Ptgs1 Prostaglandin G/H synthase 1, Rattus norvegicus

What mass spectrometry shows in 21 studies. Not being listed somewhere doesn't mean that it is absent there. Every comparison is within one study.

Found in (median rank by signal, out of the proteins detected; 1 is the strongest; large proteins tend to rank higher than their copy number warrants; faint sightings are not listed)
blood; no. 350 of 1400 (1 study)
C6 cells; no. 520 of 1300 (1 study)
lung; no. 2600 of 7600 (2 studies, 1800 to 3500)
liver; no. 2100 of 4100 (5 studies, 980 to 2600)
left atrium; no. 2600 of 5600 (1 study)
right atrium; no. 2800 of 5700 (1 study)
bone marrow mesenchymal stromal cells; no. 3200 of 7300 (1 study)
neurointermediate lobe of pituitary; no. 3300 of 7400 (2 studies, 2900 to 3700)
PC12 cells; no. 2400 of 3600 (1 study)
glomerulus; no. 3300 of 6200 (1 study)
NR8383 cells; no. 3400 of 6000 (1 study)
cultured neuronal cells; no. 3700 of 6300 (1 study)
right ventricle; no. 3500 of 5300 (1 study)
kidney tubules; no. 3800 of 5900 (1 study)
INS-1E cells; no. 6900 of 10000 (1 study)

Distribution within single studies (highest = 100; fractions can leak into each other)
left atrium 100, right atrium 95, right ventricle 37, left ventricle 26

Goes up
hippocampus of young (1.5-month-old) male rats; NHE6 knockout vs wild type: 1.3x (n=7)
membrane-enriched fraction of rat L6 myoblast cell line differentiated into myotubes; 7-day myotubes vs undifferentiated myoblasts: 2.8x (n=3)

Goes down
rat INS-1E insulinoma cells; thapsigargin 200 nM (16 h) vs untreated: 1.6x (n=2)
rat INS-1E insulinoma cells; thapsigargin 200 nM (24 h) vs untreated: 1.7x (n=2)
membrane-enriched fraction of rat L6 myoblast cell line differentiated into myotubes; 1 day of differentiation vs undifferentiated myoblasts: 1.4x (n=3)

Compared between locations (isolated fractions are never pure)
Rattus norvegicus INS-1E cells; membrane fraction vs total lysate: 1.9x higher (n=3)
heart tissue of rats; left atrium vs left ventricle: 3.5x higher (n=3)
heart tissue of rats; right atrium vs right ventricle: 2x higher (n=3)